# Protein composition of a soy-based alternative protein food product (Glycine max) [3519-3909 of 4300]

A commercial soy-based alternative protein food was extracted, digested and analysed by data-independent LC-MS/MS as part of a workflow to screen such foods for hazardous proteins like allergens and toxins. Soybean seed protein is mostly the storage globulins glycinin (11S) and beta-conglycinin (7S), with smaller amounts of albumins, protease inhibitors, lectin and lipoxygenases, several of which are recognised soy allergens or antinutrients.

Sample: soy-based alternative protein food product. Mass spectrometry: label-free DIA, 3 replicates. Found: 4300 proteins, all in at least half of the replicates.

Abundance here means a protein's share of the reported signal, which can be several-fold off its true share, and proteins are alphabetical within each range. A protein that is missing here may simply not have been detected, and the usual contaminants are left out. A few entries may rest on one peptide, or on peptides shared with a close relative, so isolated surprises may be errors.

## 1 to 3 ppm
{"id": "A0A0R0E752", "description": "Argonaute 4"}
{"id": "A0A0R0E982", "description": "Aminopeptidase P N-terminal domain-containing protein"}
{"id": "A0A0R0EGS9", "description": "Uncharacterized protein"}
{"id": "A0A0R0EIW3", "description": "protein-serine/threonine phosphatase"}
{"id": "A0A0R0EJM5", "description": "Protoporphyrinogen oxidase"}
{"id": "A0A0R0EMD9", "description": "Myb-like domain-containing protein"}
{"id": "A0A0R0ENI1", "description": "CHORD domain-containing protein"}
{"id": "A0A0R0ENM8", "description": "Aminotransferase class IV"}
{"id": "A0A0R0ETE6", "description": "Benzyl alcohol O-benzoyltransferase"}
{"id": "A0A0R0EVK5", "description": "polyribonucleotide nucleotidyltransferase"}
{"id": "A0A0R0EX78", "description": "Phosphoribulokinase/uridine kinase domain-containing protein"}
{"id": "A0A0R0EYW9", "description": "Protein VACUOLELESS1"}
{"id": "A0A0R0F2C6", "description": "VHS domain-containing protein"}
{"id": "A0A0R0F4F8", "description": "AT-hook motif nuclear-localized protein"}
{"id": "A0A0R0F536", "description": "Amidohydrolase-related domain-containing protein"}
{"id": "A0A0R0F6W3", "description": "Autophagy-related protein"}
{"id": "A0A0R0FA73", "description": "peptide-methionine (S)-S-oxide reductase"}
{"id": "A0A0R0FPY7", "description": "PPIase cyclophilin-type domain-containing protein"}
{"id": "A0A0R0FSW8", "description": "Cleavage and polyadenylation specificity factor subunit 1"}
{"id": "A0A0R0FVH5", "description": "3-hydroxyisobutyryl-CoA hydrolase"}
{"id": "A0A0R0FVN8", "description": "POTRA domain-containing protein"}
{"id": "A0A0R0FZY1", "description": "Sugar phosphate transporter domain-containing protein"}
{"id": "A0A0R0G016", "description": "Transcription initiation factor IIF subunit alpha"}
{"id": "A0A0R0GDC9", "description": "Lipocalin/cytosolic fatty-acid binding domain-containing protein"}
{"id": "A0A0R0GDQ5", "description": "Aldehyde dehydrogenase"}
{"id": "A0A0R0GGJ8", "description": "Calcium permeable stress-gated cation channel 1"}
{"id": "A0A0R0GHT9", "description": "Rhodanese domain-containing protein"}
{"id": "A0A0R0GIC4", "description": "Fe2OG dioxygenase domain-containing protein"}
{"id": "A0A0R0GJQ5", "description": "Methyltransferase"}
{"id": "A0A0R0GKH0", "description": "Glyco_transf_20 domain-containing protein"}
{"id": "A0A0R0GKW3", "description": "K Homology domain-containing protein"}
{"id": "A0A0R0GL93", "description": "Protein kinase domain-containing protein"}
{"id": "A0A0R0GMP7", "description": "Glutaredoxin domain-containing protein"}
{"id": "A0A0R0GN50", "description": "Phosphotransferase"}
{"id": "A0A0R0GQ87", "description": "Trafficking protein particle complex subunit 13"}
{"id": "A0A0R0GVX7", "description": "Cns1/TTC4 wheel domain-containing protein"}
{"id": "A0A0R0GWU7", "description": "Dolichol-phosphate mannosyltransferase subunit 1"}
{"id": "A0A0R0H127", "description": "glucan endo-1,3-beta-D-glucosidase"}
{"id": "A0A0R0H4A8", "description": "Pep3/Vps18/deep orange domain-containing protein"}
{"id": "A0A0R0H625", "description": "Carboxypeptidase"}
{"id": "A0A0R0HJ44", "description": "2-carboxy-D-arabinitol-1-phosphatase"}
{"id": "A0A0R0HLF5", "description": "LanC-like protein GCL1"}
{"id": "A0A0R0HLF9", "description": "DnaJ-like protein C11 C-terminal domain-containing protein"}
{"id": "A0A0R0HLK3", "description": "CNH domain-containing protein"}
{"id": "A0A0R0HS93", "description": "ubiquitinyl hydrolase 1"}
{"id": "A0A0R0HSV6", "description": "Protein translocase subunit SecA"}
{"id": "A0A0R0HTR5", "description": "Pro-apoptotic serine protease NMA111"}
{"id": "A0A0R0HX19", "description": "WD_REPEATS_REGION domain-containing protein"}
{"id": "A0A0R0I1Y1", "description": "F-box domain-containing protein"}
{"id": "A0A0R0I414", "description": "VHS domain-containing protein"}
{"id": "A0A0R0ICH7", "description": "K Homology domain-containing protein"}
{"id": "A0A0R0IHE0", "description": "ERAD-associated E3 ubiquitin-protein ligase component HRD3A"}
{"id": "A0A0R0IIX2", "description": "Calreticulin"}
{"id": "A0A0R0IJ89", "description": "Uncharacterized protein"}
{"id": "A0A0R0IJZ0", "description": "CG-1 domain-containing protein"}
{"id": "A0A0R0IKN9", "description": "Tr-type G domain-containing protein"}
{"id": "A0A0R0ILK0", "description": "SH3 domain-containing protein"}
{"id": "A0A0R0IM79", "description": "CAAX prenyl protease"}
{"id": "A0A0R0IP02", "description": "Methyltransferase type 11 domain-containing protein"}
{"id": "A0A0R0IPJ5", "description": "Peptidase M20 dimerisation domain-containing protein"}
{"id": "A0A0R0IQR6", "description": "GBF-interacting protein 1 N-terminal domain-containing protein"}
{"id": "A0A0R0IW02", "description": "Altered inheritance of mitochondria protein 32"}
{"id": "A0A0R0JB13", "description": "UDPGT domain-containing protein"}
{"id": "A0A0R0JC26", "description": "Mitogen-activated protein kinase"}
{"id": "A0A0R0JDA7", "description": "LisH domain-containing protein"}
{"id": "A0A0R0JDS4", "description": "diphthine methyl ester synthase"}
{"id": "A0A0R0JEV8", "description": "Glycosyl hydrolase family 13 catalytic domain-containing protein"}
{"id": "A0A0R0JFC7", "description": "LysM domain-containing protein"}
{"id": "A0A0R0JJL1", "description": "DUF4057 domain-containing protein"}
{"id": "A0A0R0JMZ4", "description": "Uncharacterized protein"}
{"id": "A0A0R0JRD2", "description": "Phospholipase/carboxylesterase/thioesterase domain-containing protein"}
{"id": "A0A0R0JTB2", "description": "BAT2_N domain-containing protein"}
{"id": "A0A0R0K0I3", "description": "MHD domain-containing protein"}
{"id": "A0A0R0K2E6", "description": "AAA+ ATPase domain-containing protein"}
{"id": "A0A0R0K2N8", "description": "FYVE-type domain-containing protein"}
{"id": "A0A0R0K2W2", "description": "Protein kinase domain-containing protein"}
{"id": "A0A0R0K3G6", "description": "nicotinate phosphoribosyltransferase"}
{"id": "A0A0R0K6K3", "description": "Glycosyl hydrolase family 13 catalytic domain-containing protein"}
{"id": "A0A0R0KE60", "description": "NAP1-related protein 2"}
{"id": "A0A0R0KVU3", "description": "Protein YIP"}
{"id": "A0A0R0KW50", "description": "CobW/HypB/UreG nucleotide-binding domain-containing protein"}
{"id": "A0A0R0L386", "description": "BPI2 domain-containing protein"}
{"id": "A0A0R0L4P4", "description": "DNA-directed RNA polymerases II, IV and V subunit 8B"}
{"id": "A0A0R0L5B1", "description": "Starch synthase catalytic domain-containing protein"}
{"id": "A0A0R4J2N7", "description": "Peptidyl-prolyl cis-trans isomerase"}
{"id": "A0A368UGF3", "description": "Acyl-CoA-binding domain-containing protein"}
{"id": "A0A368UGL3", "description": "Glycosyltransferase family 28 N-terminal domain-containing protein"}
{"id": "A0A368UI35", "description": "TraB domain-containing protein"}
{"id": "Ahas3", "description": "Acetolactate synthase"}
{"id": "AK-HSDH", "description": "ACT domain-containing protein"}
{"id": "ALDH3H1", "description": "Aldehyde dehydrogenase"}
{"id": "ALDH6B3", "description": "methylmalonate-semialdehyde dehydrogenase (CoA acylating)"}
{"id": "AS1", "description": "Asparagine synthetase [glutamine-hydrolyzing]"}
{"id": "ATG7", "description": "Ubiquitin-like modifier-activating enzyme ATG7"}
{"id": "atpE", "description": "ATP synthase epsilon chain, chloroplastic"}
{"id": "C6SW39", "description": "DNA-directed RNA polymerase RBP11-like dimerisation domain-containing protein"}
{"id": "C6SX89", "description": "Autophagy-related protein"}
{"id": "C6SXE0", "description": "Cyanobacterial aminoacyl-tRNA synthetase CAAD domain-containing protein"}
{"id": "C6SXM7", "description": "Cold acclimation WCOR413-like protein gamma form"}
{"id": "C6SYA3", "description": "Vacuolar protein sorting-associated protein 29"}
{"id": "C6SZF4", "description": "Iron-binding zinc finger CDGSH type domain-containing protein"}
{"id": "C6T063", "description": "ANK_REP_REGION domain-containing protein"}
{"id": "C6T1X3", "description": "Succinate dehydrogenase assembly factor 2, mitochondrial"}
{"id": "C6T2X8", "description": "Ureidoglycolate hydrolase"}
{"id": "C6T3L5", "description": "Bet v I/Major latex protein domain-containing protein"}
{"id": "C6T3P2", "description": "Coiled-coil domain-containing protein 12"}
{"id": "C6T5B0", "description": "Phosducin thioredoxin-like domain-containing protein"}
{"id": "C6T7X8", "description": "PHD finger protein ALFIN-LIKE"}
{"id": "C6T988", "description": "imidazoleglycerol-phosphate dehydratase"}
{"id": "C6T9P8", "description": "Golgi to ER traffic protein 4 homolog"}
{"id": "C6T9V4", "description": "CTLH domain-containing protein"}
{"id": "C6TFT8", "description": "Annexin"}
{"id": "C6TGC8", "description": "Survival protein SurE-like phosphatase/nucleotidase domain-containing protein"}
{"id": "C6TJN4", "description": "NAD(P)-binding domain-containing protein"}
{"id": "C6TN19", "description": "Calcium load-activated calcium channel"}
{"id": "CYP71A9", "description": "Cytochrome P450 71A9"}
{"id": "CYP93E1", "description": "Beta-amyrin 24-hydroxylase"}
{"id": "CYP97B2", "description": "Cytochrome P450 97B2, chloroplastic"}
{"id": "GLYMA_01G024600", "description": "Cyanobacterial aminoacyl-tRNA synthetase CAAD domain-containing protein"}
{"id": "GLYMA_02G224300", "description": "Thioesterase domain-containing protein"}
{"id": "GLYMA_03G128300", "description": "Glutamine amidotransferase type-2 domain-containing protein"}
{"id": "GLYMA_03G137900", "description": "galactinol--sucrose galactosyltransferase"}
{"id": "GLYMA_03G146100", "description": "Activator of Hsp90 ATPase N-terminal domain-containing protein"}
{"id": "GLYMA_05G171400", "description": "DNA damage-binding protein 1"}
{"id": "GLYMA_05G176300", "description": "Ras-related protein Rab11A"}
{"id": "GLYMA_07G096600", "description": "Phosphoacetylglucosamine mutase"}
{"id": "GLYMA_13G155700", "description": "Calcineurin-like phosphoesterase domain-containing protein"}
{"id": "GLYMA_15G140000/PHYB", "description": "Phytochrome B-2"}
{"id": "GLYMA_17G150000", "description": "Membrane lipoprotein"}
{"id": "GLYMA_18G041900", "description": "Nicastrin"}
{"id": "GLYMA_19G122900", "description": "RRM domain-containing protein"}
{"id": "GLYMA_19G207500", "description": "OTU domain-containing protein"}
{"id": "GLYMA_19G210500", "description": "WD_REPEATS_REGION domain-containing protein"}
{"id": "GLYMA_20G171000", "description": "Uncharacterized protein"}
{"id": "GSTF1", "description": "glutathione transferase"}
{"id": "GSTU62", "description": "glutathione transferase"}
{"id": "HAL3A", "description": "Phosphopantothenoylcysteine decarboxylase HAL3a"}
{"id": "HDT6", "description": "C2H2-type domain-containing protein"}
{"id": "I1J4B6", "description": "Thioredoxin domain-containing protein"}
{"id": "I1J547", "description": "alanine transaminase"}
{"id": "I1J730", "description": "peptidylprolyl isomerase"}
{"id": "I1J8I8", "description": "Vacuolar protein sorting-associated protein 35"}
{"id": "I1J8U6", "description": "AAA+ ATPase domain-containing protein"}
{"id": "I1J8V4", "description": "RRM domain-containing protein"}
{"id": "I1J971", "description": "RRM domain-containing protein"}
{"id": "I1J9N5", "description": "Helicase ATP-binding domain-containing protein"}
{"id": "I1JAI4", "description": "ATP-dependent RNA helicase"}
{"id": "I1JAP5", "description": "Protein CDI"}
{"id": "I1JFG2", "description": "F-box domain-containing protein"}
{"id": "I1JHN9", "description": "nicotinate-nucleotide diphosphorylase (carboxylating)"}
{"id": "I1JIW3", "description": "RRM domain-containing protein"}
{"id": "I1JJ41", "description": "Conserved oligomeric Golgi complex subunit 5"}
{"id": "I1JJC4", "description": "aspartate carbamoyltransferase"}
{"id": "I1JJL0", "description": "GBF-interacting protein 1 N-terminal domain-containing protein"}
{"id": "I1JJN0", "description": "C3H1-type domain-containing protein"}
{"id": "I1JMM6", "description": "Actin-related protein 4"}
{"id": "I1JMV0", "description": "Uncharacterized protein"}
{"id": "I1JN48", "description": "DNA gyrase subunit B"}
{"id": "I1JQ96", "description": "Trafficking protein particle complex subunit 8"}
{"id": "I1JW77", "description": "Protein arginine N-methyltransferase PRMT10"}
{"id": "I1JWP9", "description": "Leo1-like protein"}
{"id": "I1JXL6", "description": "HMA domain-containing protein"}
{"id": "I1JYD9", "description": "Enoyl reductase (ER) domain-containing protein"}
{"id": "I1JYK6", "description": "DUF7725 domain-containing protein"}
{"id": "I1JYT2", "description": "Matrin-type domain-containing protein"}
{"id": "I1K1T0", "description": "Uncharacterized protein"}
{"id": "I1K1W8", "description": "PCI domain-containing protein"}
{"id": "I1K2S3", "description": "60S ribosomal protein L44"}
{"id": "I1K3M1", "description": "Polysaccharide biosynthesis domain-containing protein"}
{"id": "I1K3M3", "description": "Histone-binding protein RBBP4 N-terminal domain-containing protein"}
{"id": "I1K4C0", "description": "WD40 repeat-containing protein SMU1"}
{"id": "I1K5K5", "description": "Nucleoporin_N domain-containing protein"}
{"id": "I1K6U5", "description": "Major facilitator superfamily (MFS) profile domain-containing protein"}
{"id": "I1K7T6", "description": "Phospholipid/glycerol acyltransferase domain-containing protein"}
{"id": "I1KAQ0", "description": "DUF455 family protein"}
{"id": "I1KGC2", "description": "Protein ROOT HAIR DEFECTIVE 3 homolog"}
{"id": "I1KGP8", "description": "CREG-like beta-barrel domain-containing protein"}
{"id": "I1KGQ7", "description": "TRF2/HOY1 PH-like domain-containing protein"}
{"id": "I1KH50", "description": "ADP,ATP carrier protein"}
{"id": "I1KI20", "description": "Fe-S metabolism associated domain-containing protein"}
{"id": "I1KLE1", "description": "Vacuolar protein sorting-associated protein 28 homolog"}
{"id": "I1KM64", "description": "Phytanoyl-CoA dioxygenase"}
{"id": "I1KNS5", "description": "dynamin GTPase"}
{"id": "I1KPA0", "description": "Protein kinase domain-containing protein"}
{"id": "I1KY16", "description": "Pribosyltran domain-containing protein"}
{"id": "I1KYS4", "description": "BLM10_mid domain-containing protein"}
{"id": "I1KZQ2", "description": "RRM domain-containing protein"}
{"id": "I1KZW4", "description": "Splicing factor 3A subunit 1"}
{"id": "I1L2Q5", "description": "Outer envelope pore protein 24, chloroplastic"}
{"id": "I1L5H8", "description": "Luc7-like protein 3"}
{"id": "I1L6M4", "description": "RCK N-terminal domain-containing protein"}
{"id": "I1L6N1", "description": "LSM domain-containing protein"}
{"id": "I1L6N7", "description": "Uncharacterized protein"}
{"id": "I1L8Z3", "description": "Cell division cycle protein 48 homolog"}
{"id": "I1L9D9", "description": "USP domain-containing protein"}
{"id": "I1LBX9", "description": "PH domain-containing protein"}
{"id": "I1LC70", "description": "Glycolipid transfer protein domain-containing protein"}
{"id": "I1LCN1", "description": "K Homology domain-containing protein"}
{"id": "I1LCX0", "description": "Glycerol-3-phosphate dehydrogenase"}
{"id": "I1LCX3", "description": "Exocyst complex component Sec8"}
{"id": "I1LCX5", "description": "Vacuolar protein-sorting-associated protein 33 homolog"}
{"id": "I1LD36", "description": "EF-hand domain-containing protein"}
{"id": "I1LD83", "description": "Exocyst complex component SEC5"}
{"id": "I1LDY8", "description": "sulfate adenylyltransferase"}
{"id": "I1LE06", "description": "Acireductone dioxygenase"}
{"id": "I1LIK9", "description": "30S ribosomal protein S9"}
{"id": "I1LJL8", "description": "peptidylprolyl isomerase"}
{"id": "I1LL23", "description": "Uncharacterized protein"}
{"id": "I1LN94", "description": "ENGC_GTPASE domain-containing protein"}
{"id": "I1LNC5", "description": "Serine/threonine protein phosphatase 2A regulatory subunit"}
{"id": "I1LNN1", "description": "B30.2/SPRY domain-containing protein"}
{"id": "I1LNP0", "description": "CRAL-TRIO domain-containing protein"}
{"id": "I1LQ06", "description": "Coatomer subunit delta"}
{"id": "I1LT91", "description": "RRM domain-containing protein"}
{"id": "I1LWY9", "description": "Protein YIF1B"}
{"id": "I1LY51", "description": "NADH:flavin oxidoreductase/NADH oxidase N-terminal domain-containing protein"}
{"id": "I1M100", "description": "ATP synthase gamma chain"}
{"id": "I1M5W5", "description": "Matrin-type domain-containing protein"}
{"id": "I1M635", "description": "EF-hand domain-containing protein"}
{"id": "I1M8R6", "description": "WPP domain-containing protein"}
{"id": "I1MCH7", "description": "Nuclear pore protein"}
{"id": "I1MCR5", "description": "TATA element modulatory factor 1 TATA binding domain-containing protein"}
{"id": "I1MKX7", "description": "phosphoribosylglycinamide formyltransferase 1"}
{"id": "I1ML93", "description": "Aminopeptidase"}
{"id": "I1MLN7", "description": "Nop domain-containing protein"}
{"id": "I1MLV9", "description": "Uncharacterized protein"}
{"id": "I1MLZ0", "description": "AP-4 complex subunit epsilon"}
{"id": "I1MNN4", "description": "V-type proton ATPase subunit C"}
{"id": "I1MQX3", "description": "Acetyl-CoA C-acetyltransferase"}
{"id": "I1MU67", "description": "Topless-related protein 4-like"}
{"id": "I1N9B7", "description": "Mic1 domain-containing protein"}
{"id": "K7K2U4", "description": "CMP/dCMP-type deaminase domain-containing protein"}
{"id": "K7K8E5", "description": "WPP domain-containing protein"}
{"id": "K7KS35", "description": "Theta class glutathione S-transferase"}
{"id": "K7LB21", "description": "SUI1 domain-containing protein"}
{"id": "K7LBJ6", "description": "RNA helicase"}
{"id": "K7M5A2", "description": "Folylpolyglutamate synthase"}
{"id": "K7M844", "description": "PX domain-containing protein"}
{"id": "LOC100305570", "description": "Uncharacterized protein"}
{"id": "LOC100305648", "description": "Signal peptidase complex subunit 2"}
{"id": "LOC100305730", "description": "TCTP domain-containing protein"}
{"id": "LOC100306308", "description": "50S ribosomal protein L18, chloroplastic"}
{"id": "LOC100306682", "description": "BolA-like protein"}
{"id": "LOC100499725", "description": "Glycine-rich protein"}
{"id": "LOC100499753", "description": "Mitochondrial import receptor subunit TOM20"}
{"id": "LOC100499938", "description": "Plant basic secretory protein (BSP) family protein"}
{"id": "LOC100500122", "description": "Reticulon-like protein"}
{"id": "LOC100500196", "description": "Pentacotripeptide-repeat region of PRORP domain-containing protein"}
{"id": "LOC100500327", "description": "ACB domain-containing protein"}
{"id": "LOC100500420", "description": "HTH cro/C1-type domain-containing protein"}
{"id": "LOC100526853", "description": "Phosphoglycerate mutase"}
{"id": "LOC100526985", "description": "OB domain-containing protein"}
{"id": "LOC100527238", "description": "UVR domain-containing protein"}
{"id": "LOC100527346", "description": "GCK domain-containing protein"}
{"id": "LOC100527692", "description": "Uncharacterized protein"}
{"id": "LOC100775661", "description": "Uncharacterized protein"}
{"id": "LOC100775877", "description": "F-box domain-containing protein"}
{"id": "LOC100776892", "description": "Coilin N-terminal domain-containing protein"}
{"id": "LOC100776968", "description": "Uncharacterized protein"}
{"id": "LOC100777000", "description": "UBX domain-containing protein"}
{"id": "LOC100777451", "description": "WD repeat-containing protein 55"}
{"id": "LOC100777852", "description": "C2 domain-containing protein"}
{"id": "LOC100778161", "description": "dTMP kinase"}
{"id": "LOC100778528", "description": "BolA-like protein"}
{"id": "LOC100778732", "description": "Amidase domain-containing protein"}
{"id": "LOC100778809", "description": "S-adenosylmethionine synthase"}
{"id": "LOC100779145", "description": "phenylalanine--tRNA ligase"}
{"id": "LOC100779640", "description": "Purple acid phosphatase"}
{"id": "LOC100780156", "description": "Ig-like domain-containing protein"}
{"id": "LOC100780529", "description": "Transmembrane 9 superfamily member"}
{"id": "LOC100780790", "description": "MGS-like domain-containing protein"}
{"id": "LOC100783133", "description": "Uncharacterized protein"}
{"id": "LOC100783137", "description": "AAA+ ATPase domain-containing protein"}
{"id": "LOC100783175", "description": "Phosphotransferase"}
{"id": "LOC100783336", "description": "HECT-type E3 ubiquitin transferase"}
{"id": "LOC100783637", "description": "WD_REPEATS_REGION domain-containing protein"}
{"id": "LOC100783829", "description": "60S ribosomal export protein NMD3"}
{"id": "LOC100784529", "description": "Cell differentiation protein"}
{"id": "LOC100785055", "description": "H15 domain-containing protein"}
{"id": "LOC100785130", "description": "Importin N-terminal domain-containing protein"}
{"id": "LOC100785271", "description": "4-alpha-glucanotransferase"}
{"id": "LOC100785408", "description": "Bacterial surface antigen (D15) domain-containing protein"}
{"id": "LOC100785532", "description": "Cellulose synthase-like protein E1"}
{"id": "LOC100785863", "description": "AAA+ ATPase domain-containing protein"}
{"id": "LOC100787107", "description": "Alkaline ceramidase"}
{"id": "LOC100787261", "description": "Ubiquitin thioesterase"}
{"id": "LOC100787769", "description": "Alpha-MPP"}
{"id": "LOC100788070", "description": "PCI domain-containing protein"}
{"id": "LOC100788503", "description": "ABC transporter domain-containing protein"}
{"id": "LOC100788645", "description": "Eukaryotic translation initiation factor 3 subunit M"}
{"id": "LOC100789286", "description": "SIT4 phosphatase-associated family protein"}
{"id": "LOC100789438", "description": "Ectonucleotide pyrophosphatase/phosphodiesterase family member 3"}
{"id": "LOC100789721", "description": "RRM domain-containing protein"}
{"id": "LOC100789764", "description": "Phospho-2-dehydro-3-deoxyheptonate aldolase"}
{"id": "LOC100789799", "description": "Arginase"}
{"id": "LOC100789856", "description": "TOG domain-containing protein"}
{"id": "LOC100790120", "description": "Mitochondrial import inner membrane translocase subunit"}
{"id": "LOC100790443", "description": "Calcium-dependent protein kinase SK5"}
{"id": "LOC100790700", "description": "Beta-hexosaminidase"}
{"id": "LOC100791227", "description": "40S ribosomal protein S18"}
{"id": "LOC100791370", "description": "VWFA domain-containing protein"}
{"id": "LOC100791801", "description": "Coatomer subunit gamma"}
{"id": "LOC100792042", "description": "3'-5' exonuclease domain-containing protein"}
{"id": "LOC100792384", "description": "Uncharacterized protein"}
{"id": "LOC100792493", "description": "ATP phosphoribosyltransferase"}
{"id": "LOC100793008", "description": "S-(hydroxymethyl)glutathione dehydrogenase"}
{"id": "LOC100793145", "description": "Fe2OG dioxygenase domain-containing protein"}
{"id": "LOC100793489", "description": "SMP-30/Gluconolactonase/LRE-like region domain-containing protein"}
{"id": "LOC100793755", "description": "PCI domain-containing protein"}
{"id": "LOC100794026", "description": "D-amino-acid transaminase, chloroplastic"}
{"id": "LOC100794411", "description": "peptidylprolyl isomerase"}
{"id": "LOC100794568", "description": "Calcium-dependent protein kinase"}
{"id": "LOC100796541", "description": "Glucose-6-phosphate 1-dehydrogenase"}
{"id": "LOC100796626", "description": "Glycosyltransferase"}
{"id": "LOC100797180", "description": "Plant intracellular Ras-group-related LRR protein 3"}
{"id": "LOC100797945", "description": "Uncharacterized protein"}
{"id": "LOC100798230", "description": "60S ribosomal protein L35"}
{"id": "LOC100798368", "description": "Lachrymatory-factor synthase"}
{"id": "LOC100799460", "description": "Nucleotidyl transferase domain-containing protein"}
{"id": "LOC100799873", "description": "fructose-bisphosphatase"}
{"id": "LOC100800572", "description": "Signal recognition particle receptor subunit beta"}
{"id": "LOC100800780", "description": "TBCC domain-containing protein 1"}
{"id": "LOC100801612", "description": "V-type proton ATPase subunit D"}
{"id": "LOC100801782", "description": "Reticulon-like protein"}
{"id": "LOC100801855", "description": "Cytochrome P450"}
{"id": "LOC100801952", "description": "Protein kinase domain-containing protein"}
{"id": "LOC100802432", "description": "Anamorsin homolog"}
{"id": "LOC100802565", "description": "CENP-V/GFA domain-containing protein"}
{"id": "LOC100802610", "description": "PCI domain-containing protein"}
{"id": "LOC100803640", "description": "Peptidase A1 domain-containing protein"}
{"id": "LOC100803793", "description": "Protein transport protein SEC23"}
{"id": "LOC100803985", "description": "Secoisolariciresinol dehydrogenase-like"}
{"id": "LOC100804010", "description": "TYR_PHOSPHATASE_2 domain-containing protein"}
{"id": "LOC100805197", "description": "30S ribosomal protein S31, chloroplastic"}
{"id": "LOC100805491", "description": "Cullin family profile domain-containing protein"}
{"id": "LOC100805961", "description": "Calcium-dependent protein kinase SK5"}
{"id": "LOC100806545", "description": "Malic enzyme"}
{"id": "LOC100806895", "description": "Plastid lipid-associated protein/fibrillin conserved domain-containing protein"}
{"id": "LOC100807007", "description": "Beta-adaptin-like protein"}
{"id": "LOC100807224", "description": "Glycosyltransferase"}
{"id": "LOC100807439", "description": "Mitochondrial dicarboxylate/tricarboxylate transporter DTC"}
{"id": "LOC100807522", "description": "Ubiquitin thioesterase OTU"}
{"id": "LOC100807617", "description": "Enoyl reductase (ER) domain-containing protein"}
{"id": "LOC100808375", "description": "mannose-1-phosphate guanylyltransferase"}
{"id": "LOC100808752", "description": "ABC-type xenobiotic transporter"}
{"id": "LOC100808863", "description": "Cytochrome b561 and DOMON domain-containing protein"}
{"id": "LOC100809324", "description": "Protein kinase domain-containing protein"}
{"id": "LOC100809447", "description": "RRM domain-containing protein"}
{"id": "LOC100809739", "description": "Uncharacterized protein"}
{"id": "LOC100810228", "description": "Oxysterol-binding protein"}
{"id": "LOC100810833", "description": "Zinc finger C2HC5-type domain-containing protein"}
{"id": "LOC100812214", "description": "Uncharacterized protein"}
{"id": "LOC100812607", "description": "Adenosine deaminase domain-containing protein"}
{"id": "LOC100812632", "description": "peptidylprolyl isomerase"}
{"id": "LOC100812763", "description": "Ketol-acid reductoisomerase"}
{"id": "LOC100812847", "description": "S1 motif domain-containing protein"}
{"id": "LOC100813175", "description": "FAD-binding PCMH-type domain-containing protein"}
{"id": "LOC100813308", "description": "NmrA-like domain-containing protein"}
{"id": "LOC100813403", "description": "Uncharacterized protein"}
{"id": "LOC100813844", "description": "RING-type domain-containing protein"}
{"id": "LOC100813974", "description": "SHSP domain-containing protein"}
{"id": "LOC100814185", "description": "rhamnogalacturonan endolyase"}
{"id": "LOC100814321", "description": "Deoxyribonuclease TATDN1"}
{"id": "LOC100814521", "description": "FAD-binding PCMH-type domain-containing protein"}
{"id": "LOC100814660", "description": "Polyprenol reductase"}
{"id": "LOC100814905", "description": "Ribosome-recycling factor, chloroplastic"}
{"id": "LOC100815025", "description": "Strictosidine synthase conserved region domain-containing protein"}
{"id": "LOC100815148", "description": "Uncharacterized protein"}
{"id": "LOC100815475", "description": "NAD(P)-bd_dom domain-containing protein"}
{"id": "LOC100816018", "description": "dolichyl-diphosphooligosaccharide--protein glycotransferase"}
{"id": "LOC100816227", "description": "Glycosyltransferase"}
{"id": "LOC100816609", "description": "F-box domain-containing protein"}
{"id": "LOC100818013", "description": "Palmitoyl-protein thioesterase 1"}
{"id": "LOC100818493", "description": "BolA-like protein"}
{"id": "LOC100818805", "description": "Uncharacterized protein"}
{"id": "LOC100818880", "description": "Ribosomal protein L19"}
{"id": "LOC100818973", "description": "Uncharacterized protein"}
{"id": "LOC100819778", "description": "Histidine kinase/HSP90-like ATPase domain-containing protein"}
{"id": "LOC100819883", "description": "Tubulin beta chain"}
{"id": "LOC100820242", "description": "DEP domain-containing protein"}
{"id": "LOC102660160", "description": "Uncharacterized protein"}
{"id": "LOC102663813", "description": "Uncharacterized protein"}
{"id": "LOC106797124", "description": "Short-chain dehydrogenase/reductase"}
{"id": "LOC732565", "description": "alanine--glyoxylate transaminase"}
{"id": "P26690", "description": "NAD(P)H-dependent 6'-deoxychalcone synthase"}
{"id": "petB", "description": "Cytochrome b6"}
{"id": "rpl23-A", "description": "Large ribosomal subunit protein uL23cz/uL23cy"}
{"id": "rps1", "description": "Ribosomal protein S1"}
{"id": "rps12-A", "description": "Small ribosomal subunit protein uS12cz/uS12cy"}
{"id": "rps3", "description": "Small ribosomal subunit protein uS3c"}
{"id": "TIC214", "description": "Protein TIC 214"}